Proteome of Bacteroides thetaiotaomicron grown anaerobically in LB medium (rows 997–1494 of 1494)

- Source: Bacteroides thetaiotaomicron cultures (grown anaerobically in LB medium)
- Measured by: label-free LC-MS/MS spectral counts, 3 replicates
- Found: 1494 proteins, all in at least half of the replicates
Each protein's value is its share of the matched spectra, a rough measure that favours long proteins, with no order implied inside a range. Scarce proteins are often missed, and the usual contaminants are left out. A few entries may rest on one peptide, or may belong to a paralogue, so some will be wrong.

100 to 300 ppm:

| symbol | name |
| --- | --- |
| BT_0152 | Acetyl esterase (Acetylxylosidase) |
| BT_0154 | Putative periplasmic protease |
| BT_0219 | Thioredoxin C-2 |
| BT_0259 | Putative amidohydrolase |
| BT_0284 | Putative peptidoglycan binding protein (LPXTG motif) |
| BT_0313 | Flavodoxin |
| BT_0316 | Putative hemin receptor |
| BT_0346 | Ribose 5-phosphate isomerase B |
| BT_0356 | Aldose 1-epimerase |
| BT_0452 | SusC homolog |
| BT_0585 | Flavin reductase-like, FMN-binding |
| BT_0591 | DUF3078 domain-containing protein |
| BT_0630 | Exodeoxyribonuclease |
| BT_0646 | Outer membrane protein beta-barrel domain-containing protein |
| BT_0657 | DNA helicase |
| BT_0676 | N-acetylglucosamine-6-phosphate deacetylase |
| BT_0680 | Cation efflux system protein czcA |
| BT_0736 | Uncharacterized transporter BT_0736 |
| BT_0743 | Penicillin-binding protein 1A (PBP-1a) |
| BT_0769 | TIGR02453 family protein |
| BT_0831 | ATP-dependent RNA helicase |
| BT_0869 | Lipocalin-like domain-containing protein |
| BT_0898 | ATP-dependent Clp protease |
| BT_0905 | Uncharacterized protein |
| BT_0907 | BatA |
| BT_1038 | Putative secreted endoglycosidase |
| BT_1043 | SusD homolog |
| BT_1204 | Carboxypeptidase-like regulatory domain-containing protein |
| BT_1240 | Leucine-rich repeat domain-containing protein |
| BT_1316 | Putative NADH dehydrogenase/NAD(P)H nitroreductase |
| BT_1490 | YncE family protein |
| BT_1502 | Surface protein |
| BT_1507 | Surface protein |
| BT_1539 | Cytidine deaminase |
| BT_1583 | Thioredoxin domain-containing protein |
| BT_1592 | Putative ferrous iron transport protein |
| BT_1613 | Outer membrane chaperone Skp (OmpH) |
| BT_1636 | Arylsulfatase |
| BT_1662 | Putative molybdenum transport ATP-binding protein |
| BT_1677 | Putative hydrolase |
| BT_1712 | Glycoside transferase family 4 |
| BT_1841 | Neutral zinc metallopeptidase |
| BT_1844 | Transcriptional regulator, putative iron uptake regulation protein |
| BT_1939 | Putative outer membrane receptor |
| BT_1986 | Ribose-5-phosphate isomerase |
| BT_1999 | Anaerobic ribonucleoside-triphosphate reductase-activating protein |
| BT_2051 | Acetyltransferase-like, GNAT family |
| BT_2075 | Acyl-ACP thioesterase |
| BT_2093 | Putative cytidylate kinase |
| BT_2118 | Transporter, AcrB/D/F family |
| BT_2142 | Mce/MlaD domain-containing protein |
| BT_2153 | Putative Fe-S oxidoreductase |
| BT_2156 | Putative sugar phosphate isomerase/epimerase |
| BT_2200 | GxGYxY sequence motif-containing protein |
| BT_2207 | Putative ATPase/GTPase |
| BT_2212 | Magnesium chelatase, subunit I, putative ATPase |
| BT_2259 | Putative lipoprotein |
| BT_2361 | HTH cro/C1-type domain-containing protein |
| BT_2389 | Putative transport protein |
| BT_2687 | Cation efflux system protein |
| BT_2799 | Putative PfkB family carbohydrate kinase |
| BT_3035 | Carboxy-terminal processing protease |
| BT_3084 | Lipase, putative |
| BT_3256 | Serine acetyltransferase |
| BT_3310 | SusC homolog |
| BT_3311 | SusD homolog |
| BT_3337 | Outer membrane protein oprM, multidrug resistance protein |
| BT_3342 | DUF3108 domain-containing protein |
| BT_3365 | Glycoside transferase family 2 |
| BT_3376 | Nucleotide sugar transaminase |
| BT_3432 | AAA-ATPase-like domain-containing protein |
| BT_3460 | dGTP triphosphohydrolase |
| BT_3465 | Two-component system sensor histidine kinase/response regulator, hybrid (One-component system) |
| BT_3604 | SusC homolog |
| BT_3638 | Na+/H+ anti-porter |
| BT_3732 | SRPBCC family protein |
| BT_3803 | Putative zinc protease |
| BT_3837 | ABC transporter ATP-binding protein |
| BT_3856 | DUF3823 domain-containing protein |
| BT_3869 | UPF0246 protein BT_3869 |
| BT_3870 | Putative maltose O-acetyltransferase |
| BT_3889 | Subtilisin-like serine protease |
| BT_3891 | Exodeoxyribonuclease 7 small subunit |
| BT_3895 | Mrp/Nbp35 family ATP-binding protein |
| BT_4010 | ParB/Sulfiredoxin domain-containing protein |
| BT_4012 | Putative ABC oligo/dipeptide transport, ATP-binding protein |
| BT_4098 | Trk system K+ uptake protein trkA |
| BT_4131 | Putative haloacid dehalogenase-like hydrolase |
| BT_4186 | DUF4861 domain-containing protein |
| BT_4215 | Shikimate 5-dehydrogenase |
| BT_4222 | Putative cell filamentation protein Fic-related protein |
| BT_4229 | Putative transcriptional regulator |
| BT_4257 | Putative histidinol-phosphatase |
| BT_4338 | CRP family transcriptional regulator with cAMP-binding domain |
| BT_4455 | Oxidoreductase, putative glycolate oxidase |
| BT_4480 | Putative cell surface protein |
| BT_4517 | Putative type I restriction enzyme BthVORF4518P |
| BT_4530 | ATP-dependent DNA helicase recG |
| BT_4535 | Type I restriction enzyme EcoR124II R protein |
| BT_4536 | DUF5655 domain-containing protein |
| BT_4556 | NfeD-like C-terminal domain-containing protein |
| BT_4700 | Isochorismate synthase entC |
| BT_4703 | Chloromuconate cycloisomerase |
| BT_p548201 | Uncharacterized protein |
| carA | Carbamoyl-phosphate synthase small chain |
| clpX | ATP-dependent Clp protease ATP-binding subunit ClpX |
| dtd | D-aminoacyl-tRNA deacylase |
| gmk | Guanylate kinase |
| hsdM | Type I restriction enzyme BthVORF4518P methylase subunit |
| ispE | 4-diphosphocytidyl-2-C-methyl-D-erythritol kinase |
| lepA | Elongation factor 4 |
| murB | UDP-N-acetylenolpyruvoylglucosamine reductase |
| mutS | DNA mismatch repair protein MutS |
| potA | Spermidine/putrescine import ATP-binding protein PotA |
| rpmG | Large ribosomal subunit protein bL33 |
| trmD | tRNA (guanine-N(1)-)-methyltransferase |
| uvrB | UvrABC system protein B |
| ybeY | Endoribonuclease YbeY |

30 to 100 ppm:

| gene | protein name |
| --- | --- |
| argR | Arginine repressor |
| atpB | ATP synthase subunit a |
| atpH | ATP synthase subunit delta |
| bioB | Biotin biosynthesis bifunctional protein BioAB |
| BT_0082 | HNH endonuclease 5 domain-containing protein |
| BT_0106 | Riboflavin biosynthesis protein RibD-like protein |
| BT_0135 | HipA-like kinase domain-containing protein |
| BT_0148 | Putative hemolysin |
| BT_0163 | Putative outer membrane protein |
| BT_0167 | DUF86 domain-containing protein |
| BT_0176 | DNA mimic protein DMP19 C-terminal domain-containing protein |
| BT_0177 | Lipoprotein |
| BT_0180 | 5-methyltetrahydrofolate-homocysteine methyltransferase |
| BT_0186 | Thiol:disulfide interchange protein dsbD |
| BT_0217 | Nitroreductase-like protein |
| BT_0221 | Putative ATPase |
| BT_0245 | ATP-dependent exonuclease sbcC |
| BT_0251 | Dolichol-phosphate mannosyltransferase |
| BT_0260 | Acyltransferase family protein |
| BT_0270 | FAS1 domain-containing protein |
| BT_0301 | ATP-binding transport protein natA (Na+ ABC transporter) |
| BT_0303 | Putative patatin-like phospholipase |
| BT_0304 | Acriflavine resistance protein A |
| BT_0305 | Putative aminoglycoside efflux pump (Acriflavine resistance protein) |
| BT_0333 | 4Fe-4S ferredoxin, iron-sulfur binding protein |
| BT_0334 | Uncharacterized protein |
| BT_0348 | Alpha-L-arabinofuranosidase |
| BT_0406 | Uncharacterized protein |
| BT_0416 | Possible sulfotransferase |
| BT_0417 | Putative carbohydrate metabolism domain-containing protein |
| BT_0432 | Putative endonuclease BB0411 |
| BT_0434 | Pyridine nucleotide-disulphide oxidoreductase-like protein |
| BT_0448 | Putative metallophosphoesterase |
| BT_0450 | DUF5018 domain-containing protein |
| BT_0484 | SusD homolog |
| BT_0487 | Transcriptional regulator |
| BT_0519 | Protein with hemerythrin HHE cation binding region |
| BT_0539 | Putative Na+/sulphate transporter |
| BT_0549 | Putative thioredoxin |
| BT_0566 | Alanyl-tRNA synthetase |
| BT_0579 | Cys-tRNA(Pro)/Cys-tRNA(Cys) deacylase |
| BT_0582 | Transcriptional regulator PadR-like protein |
| BT_0584 | Putative outer membrane protein |
| BT_0598 | Putative nucleoside-diphosphate sugar epimerases/dehydrase |
| BT_0600 | Nucleotide sugar epimerase |
| BT_0613 | Putative membrane protein involved in polysaccharide export |
| BT_0614 | Putative tyrosine-protein kinase in cps region |
| BT_0620 | Electron transport complex subunit G |
| BT_0625 | DNA helicase |
| BT_0642 | Pseudouridine synthase |
| BT_0673 | NADP(H) oxidoreductase |
| BT_0675 | N-acetylglucosamine-6-phosphate deacetylase |
| BT_0678 | Cation efflux system protein czcC |
| BT_0684 | Putative long-chain-fatty-acid--CoA ligase |
| BT_0690 | Two-component system response regulator |
| BT_0721 | DNA repair and recombination protein, putative helicase |
| BT_0746 | Putative zinc protease |
| BT_0749 | Histidine kinase |
| BT_0750 | Probable two-component system response regulator |
| BT_0780 | Acetyltransferase |
| BT_0781 | DUF169 domain-containing protein |
| BT_0785a | Uncharacterized protein |
| BT_0809 | Putative lipoprotein |
| BT_0811 | Putative tRNA/rRNA methyltransferase |
| BT_0817 | Lipoprotein |
| BT_0820 | Hydrolase |
| BT_0822 | Putative metallo-beta-lactamase superfamily hydrolase |
| BT_0826 | Putative FHA domain protein |
| BT_0836 | ATP-dependent protease |
| BT_0885 | Putative cation efflux pump |
| BT_0886 | Putative cation efflux pump |
| BT_0890 | Putative DNA-binding protein |
| BT_0896 | Putative patatin-like phospholipase |
| BT_0908 | Putative conserved membrane exported protein |
| BT_0923 | Putative periplasmic protein |
| BT_0926 | ABC-type transport, permease protein |
| BT_0938 | Uncharacterized protein |
| BT_0955 | Uncharacterized protein |
| BT_0975 | Threonine/serine exporter-like N-terminal domain-containing protein |
| BT_0979 | Pectin lyase fold/virulence factor |
| BT_0988 | Mg2+ transport ATPase protein B |
| BT_0999 | Putative acetyltransferase |
| BT_1022 | DUF3826 domain-containing protein |
| BT_1036 | Coagulation factor 5/8 type, C-terminal |
| BT_1042 | SusC homolog |
| BT_1044 | Putative secreted endoglycosidase, GH family 18 |
| BT_1045 | Concanavalin A-like lectin/glucanase |
| BT_1059 | Putative UDP-glucose 4-epimerase |
| BT_1071 | N-acetyltransferase domain-containing protein |
| BT_1074 | Outer membrane protein beta-barrel domain-containing protein |
| BT_1084 | DUF4923 domain-containing protein |
| BT_1087 | Putative xylanase |
| BT_1101 | Putative sodium/proton antiporter |
| BT_1109 | Ferritin |
| BT_1116 | PPC domain-containing protein |
| BT_1148 | Putative NADH dehydrogenase/NAD(P)H nitroreductase |
| BT_1149 | Type II restriction enzyme HpaII |
| BT_1198 | LemA protein |
| BT_1203 | Putative UDP-N-acetylglucosamine 2-epimerase |
| BT_1256 | DUF2089 domain-containing protein |
| BT_1263 | Protein ppBat |
| BT_1297 | V-type ATP synthase subunit D |
| BT_1314 | Dipeptidyl-peptidase VI |
| BT_1332 | Putative racemase |
| BT_1337 | Putative aminopeptidase C |
| BT_1342 | Putative UDP-glucuronic acid epimerase |
| BT_1353 | Glycoside transferase family 2 |
| BT_1356 | Putative capsule polysaccharide export protein |
| BT_1367 | Hydrolase, metal-dependent |
| BT_1463 | Putative acetyltransferase |
| BT_1478 | Putative histidinol-phosphatase |
| BT_1479 | ABC transporter ATP-binding protein |
| BT_1485 | DUF5106 domain-containing protein |
| BT_1486 | Quinoprotein amine dehydrogenase-like protein |
| BT_1487 | Quinonprotein alcohol dehydrogenase-like protein |
| BT_1491 | DUF4465 domain-containing protein |
| BT_1510 | Rpn family recombination-promoting nuclease/putative transposase |
| BT_1529 | Two-component system response regulator |
| BT_1550 | Putative petidase |
| BT_1553 | SusD homolog |
| BT_1563 | Metal-dependent phosphohydrolase |
| BT_1582 | Putative methyltransferase |
| BT_1698 | Putative oxaloacetate decarboxylase gamma chain |
| BT_1708 | Putative capsular polysaccharide biosynthesis glycosyltransferase |
| BT_1709 | Glycoside transferase family 2 |
| BT_1715 | Putative polysaccharide biosynthesis protein |
| BT_1722 | Chain-length determining protein |
| BT_1730 | Putative dTDP-4-dehydrorhamnose reductase |
| BT_1731 | DUF4924 family protein |
| BT_1734 | Two-component system sensor histidine kinase/response regulator, hybrid (One component system) |
| BT_1770 | Putative transmembrane protein |
| BT_1792 | Putative cell surface protein |
| BT_1811 | MerR HTH family regulatory protein |
| BT_1813 | Sulfatase N-terminal domain-containing protein |
| BT_1845 | DNA alkylation repair protein |
| BT_1851 | TPR-repeat-containing protein |
| BT_1853 | Putative sulfatase |
| BT_1859 | 3-isopropylmalate dehydratase |
| BT_1914 | Thioredoxin |
| BT_1953 | Putative TonB-linked outer membrane receptor |
| BT_1977 | DUF3843 family protein |
| BT_2006 | DUF4290 domain-containing protein |
| BT_2007 | Gcp-like domain-containing protein |
| BT_2030 | Rpn family recombination-promoting nuclease/putative transposase |
| BT_2036 | Zeta toxin domain-containing protein |
| BT_2040 | Putative outer membrane efflux protein |
| BT_2043 | DUF6249 domain-containing protein |
| BT_2076 | Acetohydroxyacid synthase small subunit |
| BT_2080 | UPF0597 protein BT_2080 |
| BT_2092 | Uncharacterized transporter BT_2092 |
| BT_2094 | TonB-dependent receptor |
| BT_2117 | Outer membrane protein, putative |
| BT_2119 | Transmembrane protein, possibly involved in transport |
| BT_2123 | Glycerol-3-phosphate dehydrogenase |
| BT_2126 | Uncharacterized protein |
| BT_2127 | Putative beta-phosphoglucomutase |
| BT_2134 | Putative HD superfamily hydrolase |
| BT_2136 | Putative purple acid phosphatase |
| BT_2166 | Histidine kinase |
| BT_2189 | Aminopeptidase |
| BT_2203 | Concanavalin A-like lectin/glucanase |
| BT_2237 | Putative MmcQ-like protein |
| BT_2238 | Putative biotin--(Acetyl-CoA carboxylase) synthetase |
| BT_2251 | Putative membrane fusion protein |
| BT_2252 | Multidrug efflux membrane fusion protein |
| BT_2261 | Lipid-binding hydrolase |
| BT_2262 | DUF5012 domain-containing protein |
| BT_2264 | Outer membrane protein Omp121 |
| BT_2268 | SusC homolog |
| BT_2278 | Lipoprotein, putative |
| BT_2335 | Integrase protein |
| BT_2364 | SusC homolog |
| BT_2369 | Putative lipoprotein |
| BT_2373 | DUF3858 domain-containing protein |
| BT_2374 | DUF3857 domain-containing protein |
| BT_2387 | O-acetylhomoserine (Thiol)-lyase |
| BT_2406 | DNA repair protein radA |
| BT_2412 | Putative collagenase |
| BT_2440 | 5'-nucleotidase |
| BT_2497 | Membrane fusion efflux protein |
| BT_2513 | Fido domain-containing protein |
| BT_2528 | Putative Na+-dependent phosphate transporter |
| BT_2542 | Putative haloacid dehalogenase-like hydrolase |
| BT_2549 | Putative carboxypeptidase |
| BT_2559 | SusD homolog |
| BT_2564 | AhpC/TSA family protein |
| BT_2579 | DUF2971 domain-containing protein |
| BT_2620 | Alpha-glucosidase |
| BT_2685 | Uncharacterized protein |
| BT_2686 | Putative cation efflux transporter |
| BT_2688 | Outer membrane efflux protein |
| BT_2689 | Putative TetR transcriptional regulator |
| BT_2697 | DNA mismatch repair protein mutS |
| BT_2753 | Putative transmembrane protein |
| BT_2760 | Putative Cobalamin adenosyltransferase |
| BT_2773 | Forkhead-associated protein-like protein |
| BT_2796 | YfhO family protein |
| BT_2803 | Ribokinase |
| BT_2817 | Putative TonB-dependent receptor |
| BT_2832 | Rhomboid family protein |
| BT_2839 | Ribosome-binding factor A |
| BT_2845 | Possible thiol-disulfide oxidoreductase |
| BT_2860 | Two-component system sensor histidine kinase/response regulator, hybrid (One component system) |
| BT_2899 | Uncharacterized protein |
| BT_2906 | Glycosyltransferase WbsX |
| BT_2932 | Transcriptional regulator |
| BT_2944 | Putative UDP-N-acetylglucosamine 2-epimerase |
| BT_2946 | Glycoside transferase family 4 |
| BT_2952 | SusC homolog |
| BT_2958 | Gylcosyl hydrolase 115 C-terminal domain-containing protein |
| BT_2961 | Putative lipase |
| BT_2997 | DUF4136 domain-containing protein |
| BT_3001 | ATP-dependent DNA helicase |
| BT_3012 | SusC homolog |
| BT_3023 | Alkaline phosphatase |
| BT_3032 | N-acetyltransferase |
| BT_3041 | Histone-like bacterial DNA-binding protein |
| BT_3071 | Thioesterase family-like protein |
| BT_3086 | Alpha-glucosidase II |
| BT_3089 | SusD homolog |
| BT_3091 | Putative regulatory protein |
| BT_3115 | Putative proline dehydrogenase/delta-1-pyrroline-5-carboxylate dehydraogenase |
| BT_3128 | dITP/XTP pyrophosphatase |
| BT_3165 | tRNA/rRNA methyltransferase |
| BT_3168 | Putative Fe-S oxidoreductase |
| BT_3177 | Mucin-desulfating sulfatase |
| BT_3189 | Uncharacterized protein |
| BT_3238 | SusD homolog |
| BT_3240 | SusC homolog |
| BT_3241 | SusD homolog |
| BT_3242 | Substrate import-associated zinc metallohydrolase lipoprotein |
| BT_3249 | Putative zinc ABC transporter, zinc-binding protein |
| BT_3254 | Dipeptidyl peptidase IV |
| BT_3275 | Zinc-dependent metalloprotease |
| BT_3288 | Putative integral membrane protein |
| BT_3294 | Putative alpha-glucosidase |
| BT_3303 | ATP-dependent RNA helicase |
| BT_3307 | Lysine decarboxylase |
| BT_3308 | Putative zinc protease ymxG |
| BT_3313 | DUF5125 domain-containing protein |
| BT_3314 | Thermostable beta-glucosidase B |
| BT_3317 | WbqC family protein |
| BT_3323 | DUF4348 domain-containing protein |
| BT_3326 | tRNA-dihydrouridine synthase |
| BT_3341 | SbsA Ig-like domain-containing protein |
| BT_3362 | Heptosyltransferase |
| BT_3363 | Lipopolysaccharide core biosynthesis protein LpsA |
| BT_3370 | Glycoside transferase family 2 |
| BT_3374 | Putative carbamoyl-phosphate-synthetase |
| BT_3375 | Aspartate aminotransferase |
| BT_3387 | Putative polysaccharide deacetylase |
| BT_3410 | UPF0145 protein BT_3410 |
| BT_3422 | MG2 domain protein |
| BT_3462 | TPR domain protein |
| BT_3516 | Arabinan endo-1,5-alpha-L-arabinosidase A |
| BT_3529 | Aldose 1-epimerase |
| BT_3558 | Putative endonuclease |
| BT_3559 | Endonuclease/exonuclease/phosphatase family |
| BT_3586 | Putative dehydrogenase |
| BT_3602 | DUF5018 domain-containing protein |
| BT_3607 | DUF4434 domain-containing protein |
| BT_3621 | Amidase enhancer |
| BT_3647 | Putative transmembrane protein |
| BT_3663 | Putative beta-xylosidase |
| BT_3688 | Putative acetyltransferase |
| BT_3716 | Rhodanese-like protein |
| BT_3736 | YtxH domain-containing protein |
| BT_3745 | Putative carbohydrate metabolism domain-containing protein |
| BT_3761 | N-acetyltransferase domain-containing protein |
| BT_3773 | Alpha-1,2-mannosidase, putative |
| BT_3786 | Two-component system sensor histidine kinase/response regulator, hybrid (One-component system) |
| BT_3807 | Putative outer membrane protein |
| BT_3820 | Putative DNA polymerase III, delta subunit |
| BT_3849 | Organic solvent tolerance-like N-terminal domain-containing protein |
| BT_3861 | Concanavalin A-like lectin/glucanase |
| BT_3890 | Exodeoxyribonuclease 7 large subunit |
| BT_3899 | Transcriptional regulator |
| BT_3903 | Transporter, putative |
| BT_3920 | Putative tansport related protein |
| BT_3927 | Nucleotide modification associated domain-containing protein |
| BT_3942 | Thioesterase superfamily protein |
| BT_3943 | L-threonylcarbamoyladenylate synthase |
| BT_3971 | Glutathione peroxidase |
| BT_3974 | Putative AraC-family regulatory protein |
| BT_3986 | Putative patatin-like protein |
| BT_3991 | Putative alpha-1,2-mannosidase |
| BT_3994 | Putative alpha-1,2-mannosidase |
| BT_3996 | Putative peptidase |
| BT_4004 | Lipid-A-disaccharide synthase |
| BT_4035 | HTH cro/C1-type domain-containing protein |
| BT_4036 | Uncharacterized protein |
| BT_4057 | Histidine kinase |
| BT_4100 | Putative lipoprotein |
| BT_4202 | Lipocalin-like domain-containing protein |
| BT_4212 | Putative LemA protein |
| BT_4214 | Hydrolase of the alpha/beta superfamily |
| BT_4239 | DUF3256 family protein |
| BT_4246 | SusD homolog |
| BT_4261 | DUF4847 domain-containing protein |
| BT_4297 | SusD homolog |
| BT_4299 | Putative cell surface protein |
| BT_4300 | Transcription regulator, CRP family |
| BT_4322 | DAGKc domain-containing protein |
| BT_4328 | Ribosomal RNA small subunit methyltransferase E |
| BT_4329 | BFN domain-containing protein |
| BT_4332 | 3'-5' exonuclease-like protein |
| BT_4333 | DUF5063 domain-containing protein |
| BT_4363 | Putative alkaline phosphatase |
| BT_4364 | Uncharacterized protein |
| BT_4367 | Putative outer membrane protein |
| BT_4378 | Protein-export membrane protein SecG |
| BT_4390 | B3/B4 tRNA-binding domain-containing protein |
| BT_4394 | Beta-hexosaminidase |
| BT_4395 | O-GlcNAcase BT_4395 |
| BT_4469 | Uracil-DNA glycosylase family protein |
| BT_4475 | Uncharacterized protein |
| BT_4493 | Putative sugar nucleotide epimerase |
| BT_4500 | Fimbrillin family protein |
| BT_4502 | SGNH hydrolase-type esterase domain-containing protein |
| BT_4512 | Putative zinc-type alcohol dehydrogenase |
| BT_4520 | Putative type I restriction enzyme S.BthVORF4518AP |
| BT_4533 | Uncharacterized protein |
| BT_4564 | Glycoside transferase family 2 |
| BT_4598 | L-selectin |
| BT_4600 | AAA-ATPase-like domain-containing protein |
| BT_4625 | DNA modification methylase BstVI |
| BT_4630 | HTH domain-containing protein |
| BT_4638 | DUF47 domain-containing protein |
| BT_4666 | Putative K+ uptake system protein |
| BT_4674 | DUF4738 domain-containing protein |
| BT_4698 | DUF488 family protein |
| BT_4716 | Redox-sensitive transcriptional activator |
| BT_4733 | HTH cro/C1-type domain-containing protein |
| BT_4745 | YobI-like P-loop NTPase domain-containing protein |
| BT_4755 | Putative two-component system sensor histidine kinase, putative heat shock protein |
| BT_p548204 | SprT-like domain-containing protein |
| BT_p548207 | Mobilization protein B |
| BT_p548222 | Uncharacterized protein |
| BT_p548233 | Putative DNA-binding protein |
| chuR | Serine-type anaerobic sulfatase-maturating enzyme |
| cysD | Sulfate adenylyltransferase subunit 2 |
| dnaA | Chromosomal replication initiator protein DnaA |
| dnaG | DNA primase |
| dxr | 1-deoxy-D-xylulose 5-phosphate reductoisomerase |
| fabH1 | Beta-ketoacyl-[acyl-carrier-protein] synthase III 1 |
| glmS | Glutamine--fructose-6-phosphate aminotransferase [isomerizing] |
| hisC | Histidinol-phosphate aminotransferase |
| hisF | Imidazole glycerol phosphate synthase subunit HisF |
| hisH | Imidazole glycerol phosphate synthase subunit HisH |
| ispD | 2-C-methyl-D-erythritol 4-phosphate cytidylyltransferase |
| lolD | Lipoprotein-releasing system ATP-binding protein LolD |
| mnmA3 | tRNA-specific 2-thiouridylase MnmA 3 |
| mnmG | tRNA uridine 5-carboxymethylaminomethyl modification enzyme MnmG |
| mscL | Large-conductance mechanosensitive channel |
| nadK | NAD kinase |
| nth | Endonuclease III |
| nuoB | NADH-quinone oxidoreductase subunit B |
| obg | GTPase Obg |
| panD | Aspartate 1-decarboxylase |
| pfkA3 | ATP-dependent 6-phosphofructokinase 3 |
| proA | Gamma-glutamyl phosphate reductase |
| proB | Glutamate 5-kinase |
| psd | Phosphatidylserine decarboxylase proenzyme |
| pstB | Phosphate import ATP-binding protein PstB |
| recF | DNA replication and repair protein RecF |
| rhaA | L-rhamnose isomerase |
| ribH | 6,7-dimethyl-8-ribityllumazine synthase |
| rlmN | Probable dual-specificity RNA methyltransferase RlmN |
| rnc | Ribonuclease 3 |
| rnz | Ribonuclease Z |
| rpmD | Large ribosomal subunit protein uL30 |
| rsfS | Ribosomal silencing factor RsfS |
| secY | Protein translocase subunit SecY |
| susC | TonB-dependent receptor SusC |
| susE | Outer membrane protein SusE |
| trpB | Tryptophan synthase beta chain |
| trpC | Indole-3-glycerol phosphate synthase |
| tsaD | tRNA N6-adenosine threonylcarbamoyltransferase |
| ung | Uracil-DNA glycosylase |
| xpt | Xanthine phosphoribosyltransferase |